## Interleukin-4 versus untreated Kdm5b knockout immortalized mouse microglial (IMG) cells

The histone H3 lysine 4 demethylase KDM5B was disrupted by CRISPR in the immortalized adult mouse microglial line IMG, and the edited cells were kept as a pool. These cells were treated with 30 ng/mL interleukin-4, a cytokine that promotes alternative, repair-oriented activation, for 24 hours and compared with untreated knockout cells.

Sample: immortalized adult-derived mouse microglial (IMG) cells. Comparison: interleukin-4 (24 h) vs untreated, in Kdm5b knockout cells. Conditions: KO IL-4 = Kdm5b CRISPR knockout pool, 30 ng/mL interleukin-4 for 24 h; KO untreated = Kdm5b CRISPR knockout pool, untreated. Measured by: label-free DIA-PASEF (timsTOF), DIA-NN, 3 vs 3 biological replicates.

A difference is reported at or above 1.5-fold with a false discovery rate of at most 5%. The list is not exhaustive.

Of 8032 proteins compared, 55 were higher and 42 lower in “KO IL-4” than in “KO untreated”.

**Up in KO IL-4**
- Macrophage mannose receptor 1 (Mrc1) [Q61830]; 11×, 3/3 agree
- H-2 class II histocompatibility antigen gamma chain (Cd74) [P04441]; 9.3×, 3/3 agree
- C-type lectin domain family 10 member A (Clec10a) [P49300]; 6.5×, 3/3 agree
- NK13 (Serpinb6b) [O08804]; 3.8×, 3/3 agree
- Cationic amino acid transporter 2 (Slc7a2) [P18581]; 3.7×, 3/3 agree
- Adhesion G protein-coupled receptor E1 (Adgre1) [Q61549]; 2.9×, 3/3 agree
- Dual specificity protein phosphatase 4 (Dusp4) [Q8BFV3]; 2.9×, 3/3 agree
- Complement C3 (C3) [P01027]; 2.6×, 3/3 agree
- Insulin-like growth factor 1 (Igf1) [P05017]; 2.5×, 3/3 agree
- Syndecan-4 (Sdc4) [O35988]; 2.5×, 3/3 agree
- Stromal membrane-associated protein 2 (Smap2) [Q7TN29]; 2.5×, 3/3 agree
- Dermatan-sulfate epimerase (Dse) [Q8BLI4]; 2.3×, 3/3 agree
- Transcription factor MafB (Mafb) [P54841]; 2.3×, 3/3 agree
- Golgi-associated kinase 1B (Gask1b) [Q3UPI1]; 2.2×, 3/3 agree
- Rho GTPase-activating protein 12 (Arhgap12) [Q8C0D4]; 2.2×, 3/3 agree
- WD repeat and FYVE domain-containing protein 2 (Wdfy2) [Q8BUB4]; 2.2×, 3/3 agree
- Platelet glycoprotein 4 (Cd36) [Q08857]; 2.2×, 3/3 agree
- Formin-like protein 2 (Fmnl2) [A2APV2]; 2.2×, 3/3 agree
- Low affinity immunoglobulin gamma Fc region receptor II (Fcgr2) [P08101]; 2.2×, 3/3 agree
- E3 ubiquitin-protein ligase CBL-B (Cblb) [Q3TTA7]; 2.1×, 3/3 agree
- Prostaglandin G/H synthase 1 (Ptgs1) [P22437]; 2.1×, 3/3 agree
- Disabled homolog 2 (Dab2) [P98078]; 2×, 3/3 agree
- ATP-binding cassette sub-family D member 2 (Abcd2) [Q61285]; 2×, 3/3 agree
- Zinc finger protein 609 (Znf609) [Q8BZ47]; 1.9×, 3/3 agree
- Ras association (RalGDS/AF-6) and pleckstrin homology domains 1 (Raph1) [F2Z3U3]; 1.9×, 3/3 agree
- Tyrosine-protein kinase Fyn (Fyn) [P39688]; 1.9×, 3/3 agree
- C3a anaphylatoxin chemotactic receptor (C3ar1) [O09047]; 1.9×, 3/3 agree
- Hereditary hemochromatosis protein homolog (Hfe) [P70387]; 1.8×, 3/3 agree
- Unconventional myosin-Ie (Myo1e) [E9Q634]; 1.8×, 3/3 agree
- Nuclear factor interleukin-3-regulated protein (Nfil3) [O08750]; 1.8×, 3/3 agree
- ATP-binding cassette sub-family G member 1 (Abcg1) [Q64343]; 1.8×, 3/3 agree
- EF-hand calcium-binding domain-containing protein 5 (Efcab5) [A0JP43]; 1.8×, 3/3 agree
- Plexin-D1 (Plxnd1) [Q3UH93]; 1.8×, 3/3 agree
- Leupaxin (Lpxn) [Q99N69]; 1.8×, 3/3 agree
- Dehydrogenase/reductase SDR family member 9 (Dhrs9) [Q58NB6]; 1.8×, 3/3 agree
- von Willebrand factor A domain-containing protein 5A (Vwa5a) [Q99KC8]; 1.7×, 3/3 agree
- Adenylate kinase 2, mitochondrial (Ak2) [Q9WTP6]; 1.7×, 3/3 agree
- Interleukin-1 receptor accessory protein (Il1rap) [Q61730]; 1.7×, 3/3 agree
- Mucolipin-2 (Mcoln2) [Q8K595]; 1.7×, 3/3 agree
- SAM domain-containing protein SAMSN-1 (Samsn1) [P57725]; 1.7×, 3/3 agree
- H(+)/Cl(-) exchange transporter 5 (Clcn5) [Q9WVD4]; 1.6×, 3/3 agree
- Afadin (Afdn) [Q9QZQ1]; 1.6×, 3/3 agree
- Interferon-related developmental regulator 1 (Ifrd1) [P19182]; 1.6×, 3/3 agree
- Mannosyl-oligosaccharide 1,2-alpha-mannosidase IA (Man1a1) [P45700]; 1.6×, 3/3 agree
- ADP-ribosylation factor-like protein 4C (Arl4c) [P61208]; 1.6×, 3/3 agree
- AHNAK nucleoprotein (desmoyokin) (Ahnak) [E9Q616]; 1.6×, 3/3 agree
- 5'-AMP-activated protein kinase catalytic subunit alpha-2 (Prkaa2) [Q8BRK8]; 1.6×, 3/3 agree
- Short-chain dehydrogenase/reductase 3 (Dhrs3) [O88876]; 1.6×, 3/3 agree
- Outer kinetochore KNL1 complex subunit KNL1 (Knl1) [Q66JQ7]; 1.6×, 3/3 agree
- Bridging integrator 2 (Bin2) [D3Z6Q9]; 1.5×, 3/3 agree
- Pleckstrin (Plek) [Q9JHK5]; 1.5×, 3/3 agree
- Sorting nexin-29 (Snx29) [Q9D3S3]; 1.5×, 3/3 agree
- Mpv17-like protein 2 (Mpv17l2) [Q8VIK2]; 1.5×, 3/3 agree
- BAR/IMD domain-containing adapter protein 2 (Baiap2) [Q8BKX1]; 1.5×, 3/3 agree
- Phosphatidylinositol-binding clathrin assembly protein (Picalm) [Q7M6Y3]; 1.5×, 3/3 agree

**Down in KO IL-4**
- Monocyte differentiation antigen CD14 (Cd14) [P10810]; 3.2×, 3/3 agree
- Macrophage-expressed gene 1 protein (Mpeg1) [A1L314]; 2.6×, 3/3 agree
- Glutathione S-transferase 3, mitochondrial (Mgst3) [Q9CPU4]; 2.5×, 3/3 agree
- Inward rectifier potassium channel 2 (Kcnj2) [P35561]; 2.4×, 3/3 agree
- Tetraspanin-13 (Tspan13) [Q9D8C2]; 2.2×, 3/3 agree
- Interferon-induced transmembrane protein 3 (Ifitm3) [Q9CQW9]; 2.1×, 3/3 agree
- Toll-like receptor 2 (Tlr2) [Q9QUN7]; 2.1×, 3/3 agree
- Interleukin-17 receptor A (Il17ra) [Q60943]; 2.1×, 3/3 agree
- NTF2-related export protein 2 (Nxt2) [Q3UNA4]; 2×, 3/3 agree
- NADPH oxidase 2 (Cybb) [Q61093]; 2×, 3/3 agree
- PTB-containing, cubilin and LRP1-interacting protein (Pid1) [Q3UBG2]; 2×, 3/3 agree
- AT-rich interactive domain-containing protein 3A (Arid3a) [Q62431]; 2×, 3/3 agree
- Lysozyme C-2 (Lyz2) [P08905]; 1.9×, 3/3 agree
- USP6 N-terminal-like protein (Usp6nl) [Q80XC3]; 1.9×, 3/3 agree
- C-type lectin domain family 4 member D (Clec4d) [Q9Z2H6]; 1.9×, 3/3 agree
- Low affinity immunoglobulin gamma Fc region receptor III-A (Fcgr4) [A0A0B4J1G0]; 1.9×, 3/3 agree
- FXYD domain-containing ion transport regulator 5 (Fxyd5) [P97808]; 1.9×, 3/3 agree
- Semaphorin-4D (Sema4d) [O09126]; 1.8×, 3/3 agree
- Fibronectin (Fn1) [P11276]; 1.8×, 3/3 agree
- FYVE, RhoGEF and PH domain-containing protein 3 (Fgd3) [O88842]; 1.8×, 3/3 agree
- Cell division cycle-associated protein 7 (Cdca7) [Q9D0M2]; 1.8×, 3/3 agree
- C-type lectin domain family 12 member A (Clec12a) [Q504P2]; 1.8×, 3/3 agree
- Ras-related protein Rab-7b (Rab7b) [Q8VEA8]; 1.8×, 3/3 agree
- Complement component C1q receptor (Cd93) [O89103]; 1.7×, 3/3 agree
- C-type lectin domain family 4 member E (Clec4e) [Q9R0Q8]; 1.7×, 3/3 agree
- Integrin alpha-6 (Itga6) [Q61739]; 1.7×, 3/3 agree
- Ectonucleoside triphosphate diphosphohydrolase 1 (Entpd1) [P55772]; 1.7×, 3/3 agree
- Sodium/potassium/calcium exchanger 5 (Slc24a5) [Q8C261]; 1.6×, 3/3 agree
- BTB/POZ domain-containing protein KCTD12 (Kctd12) [Q6WVG3]; 1.6×, 3/3 agree
- Neuron navigator 2 (Nav2) [E9Q842]; 1.6×, 3/3 agree
- Ras GTPase-activating-like protein IQGAP2 (Iqgap2) [Q3UQ44]; 1.6×, 3/3 agree
- Tyrosine-protein kinase HCK (Hck) [P08103]; 1.6×, 3/3 agree
- Tumor necrosis factor alpha-induced protein 2 (Tnfaip2) [Q61333]; 1.6×, 3/3 agree
- Growth arrest-specific protein 7 (Gas7) [Q60780]; 1.6×, 3/3 agree
- Neuropilin-1 (Nrp1) [P97333]; 1.6×, 3/3 agree
- RING finger and CHY zinc finger domain-containing protein 1 (Rchy1) [Q9CR50]; 1.5×, 3/3 agree
- Prolow-density lipoprotein receptor-related protein 1 (Lrp1) [Q91ZX7]; 1.5×, 3/3 agree
- Cis-aconitate decarboxylase (Acod1) [P54987]; 1.5×, 3/3 agree
- Sulfide:quinone oxidoreductase, mitochondrial (Sqor) [Q9R112]; 1.5×, 3/3 agree
- Cytoplasmic FMR1-interacting protein 2 (Cyfip2) [Q5SQX6]; 1.5×, 3/3 agree
- Cingulin-like protein 1 (Cgnl1) [Q6AW69]; 1.5×, 3/3 agree
- Collectin-12 (Colec12) [Q8K4Q8]; 1.5×, 3/3 agree

Mrc1, Cd74 and Clec10a rise most strongly (about 6- to 11-fold), the classic interleukin-4 response. Cd14, Tlr2 and Nox2 (Cybb) decrease. Complement C3 and its receptor C3ar1 are also among the increases.